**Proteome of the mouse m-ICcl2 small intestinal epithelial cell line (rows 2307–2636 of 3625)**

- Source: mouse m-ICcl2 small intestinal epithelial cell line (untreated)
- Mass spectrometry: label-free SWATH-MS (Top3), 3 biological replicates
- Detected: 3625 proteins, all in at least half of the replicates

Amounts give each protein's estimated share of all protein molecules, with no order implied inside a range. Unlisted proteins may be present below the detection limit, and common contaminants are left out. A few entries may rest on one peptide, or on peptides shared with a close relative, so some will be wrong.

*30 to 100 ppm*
gene	protein name
Aaas	Aladin
Aadac	Arylacetamide deacetylase
Abcb7	Iron-sulfur clusters transporter ABCB7, mitochondrial
Abhd12	Lysophosphatidylserine lipase ABHD12
Acox2	Peroxisomal acyl-coenzyme A oxidase 2
Acsf2	Medium-chain acyl-CoA ligase ACSF2, mitochondrial
Acsf3	Malonate--CoA ligase ACSF3, mitochondrial
Actr1b	Beta-centractin
Adam10	Disintegrin and metalloproteinase domain-containing protein 10
Ago2	Protein argonaute-2
Ak1	Adenylate kinase isoenzyme 1
Aldh1a1	Aldehyde dehydrogenase 1A1
Aldh1a7	Aldehyde dehydrogenase, cytosolic 1
Aldh5a1	Succinate-semialdehyde dehydrogenase, mitochondrial
Ang4	Angiogenin-4
Anks4b	Ankyrin repeat and SAM domain-containing protein 4B
Anxa13	Annexin A13
Ap3m1	AP-3 complex subunit mu-1
Apoa1	Apolipoprotein A-I
Arfgap3	ADP-ribosylation factor GTPase-activating protein 3
Arglu1	Arginine and glutamate-rich protein 1
Arhgap17	Rho GTPase-activating protein 17
Arhgap27	Rho GTPase-activating protein 27
Arhgef40	Rho guanine nucleotide exchange factor 40
Aspn	Asporin
Atp2a3	Sarcoplasmic/endoplasmic reticulum calcium ATPase 3
Baiap2l2	BAR/IMD domain-containing adapter protein 2-like 2
Bak1	Bcl-2 homologous antagonist/killer
Bcar1	Breast cancer anti-estrogen resistance protein 1
Bccip	BRCA2 and CDKN1A-interacting protein
Bche	Cholinesterase
Bcl2l1	Bcl-2-like protein 1
Bcl2l15	Bcl-2-like protein 15
Blvrb	Flavin reductase (NADPH)
Bpnt2	Golgi-resident adenosine 3',5'-bisphosphate 3'-phosphatase
Brix1	Ribosome biogenesis protein BRX1 homolog
Brk1	Protein BRICK1
C3	Complement C3
Cant1	Soluble calcium-activated nucleotidase 1
Cask	Peripheral plasma membrane protein CASK
Cbx1	Chromobox protein homolog 1
Cc2d1b	Coiled-coil and C2 domain-containing protein 1B
Ccdc43	Coiled-coil domain-containing protein 43
Cd2bp2	CD2 antigen cytoplasmic tail-binding protein 2
Cd44	CD44 antigen
Cd82	CD82 antigen
Cd9	CD9 antigen
Cda	Cytidine deaminase
Cdc123	Translation initiation factor eIF2 assembly protein
Cdc16	Cell division cycle protein 16 homolog
Cdk11b	Cyclin-dependent kinase 11B
Cebpz	CCAAT/enhancer-binding protein zeta
Celf2	CUGBP Elav-like family member 2
Cers6	Ceramide synthase 6
Cert1	Ceramide transfer protein
Ces1f	Carboxylesterase 1F
Ces2a	Pyrethroid hydrolase Ces2a
Cggbp1	CGG triplet repeat-binding protein 1
Chgb	Secretogranin-1
Chmp1a	Charged multivesicular body protein 1a
Chmp2a	Charged multivesicular body protein 2a
Chmp2b	Charged multivesicular body protein 2b
Chtop	Chromatin target of PRMT1 protein
Ciapin1	Anamorsin
Cisd3	CDGSH iron-sulfur domain-containing protein 3, mitochondrial
Ckmt1	Creatine kinase U-type, mitochondrial
Cldn7	Claudin-7
Clic6	Chloride intracellular channel protein 6
Clps	Colipase
Col12a1	Collagen alpha-1(XII) chain
Col6a2	Collagen alpha-2(VI) chain
Comtd1	Catechol O-methyltransferase domain-containing protein 1
Cpped1	Serine/threonine-protein phosphatase CPPED1
Cps1	Carbamoyl-phosphate synthase [ammonia], mitochondrial
Cpsf1	Cleavage and polyadenylation specificity factor subunit 1
Cryl1	Lambda-crystallin homolog
Csk	Tyrosine-protein kinase CSK
Ctr9	RNA polymerase-associated protein CTR9 homolog
Cul5	Cullin-5
Cuta	Protein CutA
Cwc15	Spliceosome-associated protein CWC15 homolog
Cyp2s1	Cytochrome P450 2S1
Cyp4f14	Leukotriene-B4 omega-hydroxylase 3
Cystm1	Cysteine-rich and transmembrane domain-containing protein 1
Czib	CXXC motif containing zinc binding protein
Dcaf13	DDB1- and CUL4-associated factor 13
Dcun1d1	DCN1-like protein 1
Decr2	Peroxisomal 2,4-dienoyl-CoA reductase [(3E)-enoyl-CoA-producing]
Dhrs11	Dehydrogenase/reductase SDR family member 11
Dhrs7	Dehydrogenase/reductase SDR family member 7
Dnttip2	Deoxynucleotidyltransferase terminal-interacting protein 2
Dr1	Protein Dr1
Ecsit	Evolutionarily conserved signaling intermediate in Toll pathway, mitochondrial
Ehhadh	Peroxisomal bifunctional enzyme
Eif2b5	Translation initiation factor eIF2B subunit epsilon
Endod1	Endonuclease domain-containing 1 protein
Endog	Endonuclease G, mitochondrial
Engase	Cytosolic endo-beta-N-acetylglucosaminidase
Enoph1	Enolase-phosphatase E1
Epcam	Epithelial cell adhesion molecule
Eps15l1	Epidermal growth factor receptor substrate 15-like 1
Erbin	Erbin
Exosc6	Exosome complex component MTR3
Faah	Fatty-acid amide hydrolase 1
Fah	Fumarylacetoacetase
Fam234a	Protein FAM234A
Fbln5	Fibulin-5
Fbp1	Fructose-1,6-bisphosphatase 1
Fbxo22	F-box only protein 22
Fermt1	Fermitin family homolog 1
Fhl2	Four and a half LIM domains protein 2
Flot2	Flotillin-2
Fmo5	Flavin-containing monooxygenase 5
Galnt3	Polypeptide N-acetylgalactosaminyltransferase 3
Galnt7	N-acetylgalactosaminyltransferase 7
Gapvd1	GTPase-activating protein and VPS9 domain-containing protein 1
Gatad2a	Transcriptional repressor p66 alpha
Gatad2b	Transcriptional repressor p66-beta
Gcsh	Glycine cleavage system H protein, mitochondrial
Gda	Guanine deaminase
Get4	Golgi to ER traffic protein 4 homolog
Gfm2	Ribosome-releasing factor 2, mitochondrial
Gipc2	PDZ domain-containing protein GIPC2
Gla	Alpha-galactosidase A
Glod5	Glyoxalase domain-containing protein 5
Gltp	Glycolipid transfer protein
Glul	Glutamine synthetase
Gnaq	Guanine nucleotide-binding protein G(q) subunit alpha
Gphn	Gephyrin
Gpx2	Glutathione peroxidase 2
Gpx4	Phospholipid hydroperoxide glutathione peroxidase GPX4
Gsdme	Gasdermin-E
Gsk3b	Glycogen synthase kinase-3 beta
Gstz1	Maleylacetoacetate isomerase
Gtpbp1	GTP-binding protein 1
Guca2b	Guanylate cyclase activator 2B
Gvin1	Interferon-induced very large GTPase 1
Hook3	Protein Hook homolog 3
Hpx	Hemopexin
Hspa2	Heat shock-related 70 kDa protein 2
Hypk	Huntingtin-interacting protein K
Imp3	U3 small nucleolar ribonucleoprotein protein IMP3
Irf3	Interferon regulatory factor 3
Isca1	Iron-sulfur cluster assembly 1 homolog, mitochondrial
Iscu	Iron-sulfur cluster assembly enzyme ISCU
Itga1	Integrin alpha-1
Itga5	Integrin alpha-5
Jagn1	Protein jagunal homolog 1
Kdm1a	Lysine-specific histone demethylase 1A
Kdsr	3-ketodihydrosphingosine reductase
Kgd4	Alpha-ketoglutarate dehydrogenase component 4
Klc4	Kinesin light chain 4
Kmt2a	Histone-lysine N-methyltransferase 2A
Kng1	Kininogen-1
Krr1	KRR1 small subunit processome component homolog
Larp4b	La-related protein 4B
Lcp1	Plastin-2
Lgals4	Galectin-4
Lrp1	Prolow-density lipoprotein receptor-related protein 1
Lyar	Cell growth-regulating nucleolar protein
Lzic	Protein LZIC
Macrod1	ADP-ribose glycohydrolase MACROD1
Man2b1	Lysosomal alpha-mannosidase
Maob	Amine oxidase [flavin-containing] B
Map7	Ensconsin
Mbd3	Methyl-CpG-binding domain protein 3
Mccc1	Methylcrotonoyl-CoA carboxylase subunit alpha, mitochondrial
Mcrip1	Mapk-regulated corepressor-interacting protein 1
Mgst1	Microsomal glutathione S-transferase 1
Micos13	MICOS complex subunit MIC13
Micu2	Calcium uptake protein 2, mitochondrial
Mmgt1	ER membrane protein complex subunit 5
Mogat2	2-acylglycerol O-acyltransferase 2
Mre11	Double-strand break repair protein MRE11
Mrpl15	Large ribosomal subunit protein uL15m
Mrpl28	Large ribosomal subunit protein bL28m
Mrpl44	Large ribosomal subunit protein mL44
Mrpl45	Large ribosomal subunit protein mL45
Mrpl53	Large ribosomal subunit protein mL53
Mrps17	Small ribosomal subunit protein uS17m
Mrps18b	Small ribosomal subunit protein mS40
Mrps2	Small ribosomal subunit protein uS2m
Mrps34	Small ribosomal subunit protein mS34
Mrps6	Small ribosomal subunit protein bS6m
Mrrf	Ribosome-recycling factor, mitochondrial
Msi2	RNA-binding protein Musashi homolog 2
Mt-Cyb	Cytochrome b
Mtnd1	NADH-ubiquinone oxidoreductase chain 1
Mvk	Mevalonate kinase
Myo1e	Unconventional myosin-Ie
Nae1	NEDD8-activating enzyme E1 regulatory subunit
Nagk	N-acetyl-D-glucosamine kinase
Napg	Gamma-soluble NSF attachment protein
Ncam1	Neural cell adhesion molecule 1
Ncbp2	Nuclear cap-binding protein subunit 2
Ncoa5	Nuclear receptor coactivator 5
Ncor1	Nuclear receptor corepressor 1
Ndufa11	NADH dehydrogenase [ubiquinone] 1 alpha subcomplex subunit 11
Ndufa3	NADH dehydrogenase [ubiquinone] 1 alpha subcomplex subunit 3
Nhlrc2	NHL repeat-containing protein 2
Niban1	Protein Niban 1
Nip7	60S ribosome subunit biogenesis protein NIP7 homolog
Nit1	Deaminated glutathione amidase
Nme3	Nucleoside diphosphate kinase 3
Nol11	Nucleolar protein 11
Nop10	H/ACA ribonucleoprotein complex subunit 3
Npc1l1	NPC1-like intracellular cholesterol transporter 1
Nudt19	Acyl-coenzyme A diphosphatase NUDT19
Nufip2	FMR1-interacting protein NUFIP2
Nup58	Nucleoporin p58/p45
Nup85	Nuclear pore complex protein Nup85
Opa3	Optic atrophy 3 protein homolog
P01878	Ig alpha chain C region
Pawr	PRKC apoptosis WT1 regulator protein
Pcmt1	Protein-L-isoaspartate(D-aspartate) O-methyltransferase
Pdzk1	Na(+)/H(+) exchange regulatory cofactor NHE-RF3
Pfkp	ATP-dependent 6-phosphofructokinase, platelet type
Pin1	Peptidyl-prolyl cis-trans isomerase NIMA-interacting 1
Pipox	Peroxisomal sarcosine oxidase
Plbd1	Phospholipase B-like 1
Pld3	5'-3' exonuclease PLD3
Plin4	Perilipin-4
Pls1	Plastin-1
Pof1b	Protein POF1B
Polr2g	DNA-directed RNA polymerase II subunit RPB7
Pon2	Serum paraoxonase/arylesterase 2
Pon3	Serum paraoxonase/lactonase 3
Ppp1r12c	Protein phosphatase 1 regulatory subunit 12C
Ppp6r3	Serine/threonine-protein phosphatase 6 regulatory subunit 3
Ppwd1	Peptidylprolyl isomerase domain and WD repeat-containing protein 1
Prg2	Bone marrow proteoglycan
Prkaca	cAMP-dependent protein kinase catalytic subunit alpha
Prkacb	cAMP-dependent protein kinase catalytic subunit beta
Prkag1	5'-AMP-activated protein kinase subunit gamma-1
Prxl2b	Prostamide/prostaglandin F synthase
Ptgr1	Prostaglandin reductase 1
Pxdn	Peroxidasin homolog
Pym1	Partner of Y14 and mago
Rad50	DNA repair protein RAD50
Ralb	Ras-related protein Ral-B
Rbpj	Recombining binding protein suppressor of hairless
Rbx1	E3 ubiquitin-protein ligase RBX1
Rdh7	Retinol dehydrogenase 7
Rela	Transcription factor p65
Rhpn2	Rhophilin-2
Ripk3	Receptor-interacting serine/threonine-protein kinase 3
Rmdn3	Regulator of microtubule dynamics protein 3
Rnf181	E3 ubiquitin-protein ligase RNF181
Rpap3	RNA polymerase II-associated protein 3
Rps19bp1	Active regulator of SIRT1
Rps6ka1	Ribosomal protein S6 kinase alpha-1
Rwdd1	RWD domain-containing protein 1
Sco2	Protein SCO2 homolog, mitochondrial
Scyl1	N-terminal kinase-like protein
Sdcbp	Syntenin-1
Senp3	Sentrin-specific protease 3
Septin5	Septin-5
Serhl	Serine hydrolase-like protein
Serpina3k	Serine protease inhibitor A3K
Slc15a1	Solute carrier family 15 member 1
Slc25a22	Mitochondrial glutamate carrier 1
Slc34a2	Sodium-dependent phosphate transport protein 2B
Slc44a1	Choline transporter-like protein 1
Slc44a4	Choline transporter-like protein 4
Slc51b	Organic solute transporter subunit beta
Slc6a19	Sodium-dependent neutral amino acid transporter B(0)AT1
Slk	STE20-like serine/threonine-protein kinase
Smad2	Mothers against decapentaplegic homolog 2
Sms	Spermine synthase
Snap23	Synaptosomal-associated protein 23
Snap29	Synaptosomal-associated protein 29
Sntb2	Beta-2-syntrophin
Snx27	Sorting nexin-27
Spcs1	Signal peptidase complex subunit 1
Spcs3	Signal peptidase complex subunit 3
Sptlc2	Serine palmitoyltransferase 2
Srpk1	SRSF protein kinase 1
Ssna1	Microtubule nucleation factor SSNA1
St14	Suppressor of tumorigenicity 14 protein homolog
Stag2	Cohesin subunit SA-2
Stat1	Signal transducer and activator of transcription 1
Sult1b1	Sulfotransferase 1B1
Sult1c2	Sulfotransferase 1C2
Sult2b1	Sulfotransferase 2B1
Surf1	Surfeit locus protein 1
Swap70	Switch-associated protein 70
Syngr2	Synaptogyrin-2
Synj2bp	Synaptojanin-2-binding protein
Syvn1	E3 ubiquitin-protein ligase synoviolin
Tagln	Transgelin
Tbc1d15	TBC1 domain family member 15
Tf	Serotransferrin
Tgfbi	Transforming growth factor-beta-induced protein ig-h3
Tmed4	Transmembrane emp24 domain-containing protein 4
Tmt1b	Thiol S-methyltransferase TMT1B
Tnc	Tenascin
Tnpo3	Transportin-3
Tollip	Toll-interacting protein
Tomm6	Mitochondrial import receptor subunit TOM6 homolog
Tor1aip1	Torsin-1A-interacting protein 1
Tpm2	Tropomyosin beta chain
Trappc5	Trafficking protein particle complex subunit 5
Treh	Trehalase
Trim14	Tripartite motif-containing protein 14
Trmt1	tRNA (guanine(26)-N(2))-dimethyltransferase
Trmt6	tRNA (adenine(58)-N(1))-methyltransferase non-catalytic subunit TRM6
Trpm4	Transient receptor potential cation channel subfamily M member 4
Tsen34	tRNA-splicing endonuclease subunit Sen34
Ttc1	Tetratricopeptide repeat protein 1
Ttr	Transthyretin
Tubal3	Tubulin alpha chain-like 3
Twf2	Twinfilin-2
Ube2a	Ubiquitin-conjugating enzyme E2 A
Ube2v1	Ubiquitin-conjugating enzyme E2 variant 1
Ubfd1	Ubiquitin domain-containing protein UBFD1
Ubl4a	Ubiquitin-like protein 4A
Ufc1	Ubiquitin-fold modifier-conjugating enzyme 1
Ugt2a3	UDP-glucuronosyltransferase 2A3
Upp1	Uridine phosphorylase 1
Ush1c	Harmonin
Usp15	Ubiquitin carboxyl-terminal hydrolase 15
Vamp3	Vesicle-associated membrane protein 3
Vil1	Villin-1
Vps4a	Vacuolar protein sorting-associated protein 4A
Wbp11	WW domain-binding protein 11
Xpo4	Exportin-4
Zc3h15	Zinc finger CCCH domain-containing protein 15
Zfand6	AN1-type zinc finger protein 6
Zmpste24	CAAX prenyl protease 1 homolog
Znf326	DBIRD complex subunit ZNF326